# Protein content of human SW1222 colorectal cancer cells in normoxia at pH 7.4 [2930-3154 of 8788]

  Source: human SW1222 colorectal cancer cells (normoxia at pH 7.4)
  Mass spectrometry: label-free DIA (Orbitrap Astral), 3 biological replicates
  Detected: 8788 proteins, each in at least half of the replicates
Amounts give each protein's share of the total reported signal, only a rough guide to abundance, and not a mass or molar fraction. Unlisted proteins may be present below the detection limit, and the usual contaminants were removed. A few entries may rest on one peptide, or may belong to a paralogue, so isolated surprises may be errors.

| gene name | share (ppm) | seen in |
| --- | --- | --- |
| PTBP2 | 30 | 3/3 |
| GTPBP1 | 30 | 3/3 |
| RCCD1 | 30 | 3/3 |
| ABI2 | 30 | 3/3 |
| OXSR1 | 30 | 3/3 |
| MRPL27 | 30 | 3/3 |
| PRPF38A | 30 | 3/3 |
| FAM83H | 30 | 3/3 |
| COA3 | 30 | 3/3 |
| TMF1 | 30 | 3/3 |
| WASHC3 | 30 | 3/3 |
| MRPL28 | 30 | 3/3 |
| URB2 | 30 | 3/3 |
| PPL | 30 | 3/3 |
| LAMTOR3 | 29 | 3/3 |
| NCKAP1 | 29 | 3/3 |
| DRG2 | 29 | 3/3 |
| KNOP1 | 29 | 3/3 |
| ARPIN | 29 | 3/3 |
| AMPD2 | 29 | 3/3 |
| FKBP10 | 29 | 3/3 |
| MARCHF5 | 29 | 3/3 |
| IAH1 | 29 | 3/3 |
| TBC1D15 | 29 | 3/3 |
| DHRS7 | 29 | 3/3 |
| BCKDHA | 29 | 3/3 |
| SETMAR | 29 | 3/3 |
| UBE2G1 | 29 | 3/3 |
| HMGCL | 29 | 3/3 |
| GTPBP6 | 29 | 3/3 |
| CASP3 | 29 | 3/3 |
| TM9SF1 | 29 | 3/3 |
| TMED1 | 29 | 3/3 |
| RSL24D1 | 29 | 3/3 |
| AKAP1 | 29 | 3/3 |
| EPHA2 | 29 | 3/3 |
| ESRP2 | 29 | 3/3 |
| SDC4 | 29 | 3/3 |
| LAMTOR2 | 29 | 3/3 |
| SYTL2 | 29 | 3/3 |
| URI1 | 29 | 3/3 |
| HYCC1 | 29 | 3/3 |
| NDUFB8 | 29 | 3/3 |
| LENG1 | 29 | 3/3 |
| YIPF3 | 29 | 3/3 |
| TERF2 | 29 | 3/3 |
| ABCC1 | 29 | 3/3 |
| PGM2L1 | 29 | 3/3 |
| HECTD3 | 29 | 3/3 |
| HSD17B8 | 29 | 3/3 |
| PCCA | 29 | 3/3 |
| TP53I3 | 29 | 3/3 |
| RBM6 | 29 | 3/3 |
| RFC1 | 29 | 3/3 |
| ZNF148 | 29 | 3/3 |
| DIP2B | 29 | 3/3 |
| STXBP5 | 29 | 3/3 |
| NUP155 | 29 | 3/3 |
| PPP4R3A | 29 | 3/3 |
| DNAJC11 | 29 | 3/3 |
| NFYA | 29 | 3/3 |
| CEP131 | 29 | 3/3 |
| KIF22 | 29 | 3/3 |
| AURKA | 29 | 3/3 |
| DNAJC17 | 29 | 3/3 |
| GTPBP10 | 29 | 3/3 |
| NHLRC2 | 29 | 3/3 |
| EXOC4 | 29 | 3/3 |
| SAP130 | 29 | 3/3 |
| HNF1B | 29 | 3/3 |
| PELO | 29 | 3/3 |
| OTULIN | 29 | 3/3 |
| THOC5 | 28 | 3/3 |
| AHR | 28 | 3/3 |
| PPP2R5E | 28 | 3/3 |
| VAMP1 | 28 | 3/3 |
| DCAF6 | 28 | 3/3 |
| RNF7 | 28 | 3/3 |
| RFX1 | 28 | 3/3 |
| PRKAG1 | 28 | 3/3 |
| DNAJC13 | 28 | 3/3 |
| ARIH2 | 28 | 3/3 |
| VPS26B | 28 | 3/3 |
| BMPR1A | 28 | 2/3 |
| GTSE1 | 28 | 3/3 |
| GLRX | 28 | 3/3 |
| HACL1 | 28 | 3/3 |
| FASTKD2 | 28 | 3/3 |
| SPINT1 | 28 | 3/3 |
| POLE | 28 | 3/3 |
| HLTF | 28 | 3/3 |
| DACH1 | 28 | 3/3 |
| RIPOR1 | 28 | 3/3 |
| TNS3 | 28 | 3/3 |
| RBM19 | 28 | 3/3 |
| RSU1 | 28 | 3/3 |
| EARS2 | 28 | 3/3 |
| OGA | 28 | 3/3 |
| HSD17B11 | 28 | 3/3 |
| DHRS7B | 28 | 3/3 |
| NMES1 | 28 | 3/3 |
| HEATR1 | 28 | 3/3 |
| GDA | 28 | 3/3 |
| ACOT9 | 28 | 3/3 |
| MET | 28 | 3/3 |
| SOWAHC | 28 | 3/3 |
| TRMT6 | 28 | 3/3 |
| MARCKSL1 | 28 | 3/3 |
| KIF2A | 28 | 3/3 |
| EVPL | 28 | 3/3 |
| BAG3 | 28 | 3/3 |
| BUD23 | 28 | 3/3 |
| GNL1 | 28 | 3/3 |
| ANKRD17 | 28 | 3/3 |
| ACP6 | 28 | 3/3 |
| UTP3 | 28 | 3/3 |
| TIMELESS | 28 | 3/3 |
| TPRN | 28 | 3/3 |
| ARAP1 | 28 | 3/3 |
| RMDN1 | 28 | 3/3 |
| KHDRBS3 | 28 | 3/3 |
| CHAF1B | 28 | 3/3 |
| TNRC18 | 28 | 3/3 |
| STK10 | 28 | 3/3 |
| ARHGAP8 | 28 | 3/3 |
| IKBKG | 28 | 3/3 |
| CDC16 | 28 | 3/3 |
| BIN1 | 27 | 3/3 |
| GHDC | 27 | 3/3 |
| PYCARD | 27 | 3/3 |
| ZNF185 | 27 | 3/3 |
| ELMOD3 | 27 | 2/3 |
| PDCD2L | 27 | 3/3 |
| GPAT4 | 27 | 3/3 |
| WDR33 | 27 | 3/3 |
| CLP1 | 27 | 3/3 |
| BPHL | 27 | 3/3 |
| GOLGA2 | 27 | 3/3 |
| CDCP1 | 27 | 3/3 |
| ATAD2B | 27 | 3/3 |
| TRIP11 | 27 | 3/3 |
| RCL1 | 27 | 3/3 |
| NDUFAF2 | 27 | 3/3 |
| POU2F1 | 27 | 3/3 |
| FAF1 | 27 | 3/3 |
| CSTF3 | 27 | 3/3 |
| HMCES | 27 | 3/3 |
| MCCC1 | 27 | 3/3 |
| RER1 | 27 | 3/3 |
| USP24 | 27 | 3/3 |
| TESC | 27 | 3/3 |
| PTGR2 | 27 | 3/3 |
| S100A16 | 27 | 3/3 |
| CLPTM1 | 27 | 3/3 |
| TUBB3 | 27 | 3/3 |
| NEMP1 | 27 | 3/3 |
| FAR2 | 27 | 3/3 |
| ZNF564 | 27 | 3/3 |
| VPS25 | 27 | 3/3 |
| CLEC3B | 27 | 3/3 |
| FNBP1L | 27 | 3/3 |
| TUBB2A | 27 | 3/3 |
| POLE2 | 27 | 3/3 |
| AAAS | 27 | 3/3 |
| DBT | 27 | 3/3 |
| ABT1 | 27 | 3/3 |
| MYO7B | 27 | 3/3 |
| RNF40 | 27 | 3/3 |
| RP2 | 27 | 3/3 |
| PRKCD | 27 | 3/3 |
| PIP4P1 | 27 | 3/3 |
| ITPR3 | 27 | 3/3 |
| POLRMT | 27 | 3/3 |
| SZT2 | 27 | 3/3 |
| SC5D | 27 | 3/3 |
| NRCAM | 27 | 3/3 |
| LSM7 | 27 | 3/3 |
| FLVCR1 | 27 | 3/3 |
| TCF20 | 27 | 3/3 |
| GRPEL1 | 27 | 3/3 |
| NECTIN1 | 27 | 3/3 |
| PAAF1 | 27 | 3/3 |
| APLP2 | 27 | 3/3 |
| ZDHHC5 | 27 | 3/3 |
| PAF1 | 27 | 3/3 |
| CHCHD6 | 27 | 3/3 |
| CARD19 | 27 | 3/3 |
| THOC6 | 27 | 3/3 |
| SPINT2 | 27 | 3/3 |
| CIP2A | 27 | 3/3 |
| ISCA2 | 27 | 3/3 |
| MARS2 | 27 | 3/3 |
| XAB2 | 27 | 3/3 |
| CWC27 | 27 | 3/3 |
| HECTD1 | 27 | 3/3 |
| MORF4L1 | 27 | 3/3 |
| HTRA2 | 27 | 3/3 |
| FDFT1 | 26 | 3/3 |
| MPHOSPH8 | 26 | 3/3 |
| MCU | 26 | 3/3 |
| DIS3L2 | 26 | 3/3 |
| C11orf68 | 26 | 3/3 |
| ZNF384 | 26 | 3/3 |
| ISOC2 | 26 | 3/3 |
| POLR2H | 26 | 3/3 |
| BCL9L | 26 | 3/3 |
| UBE2Q1 | 26 | 3/3 |
| PEX5 | 26 | 3/3 |
| ACACA | 26 | 3/3 |
| NCBP3 | 26 | 3/3 |
| KIAA1217 | 26 | 3/3 |
| PPCS | 26 | 3/3 |
| UBR7 | 26 | 3/3 |
| RNASEH2A | 26 | 3/3 |
| PCLAF | 26 | 3/3 |
| BAIAP2 | 26 | 3/3 |
| MAX | 26 | 3/3 |
| MOB4 | 26 | 3/3 |
| PDIA5 | 26 | 3/3 |
| L1TD1 | 26 | 3/3 |
| PBRM1 | 26 | 3/3 |
| ERLIN1 | 26 | 3/3 |
| NEK5 | 26 | 2/3 |
| TNKS1BP1 | 26 | 3/3 |
| ATP13A1 | 26 | 3/3 |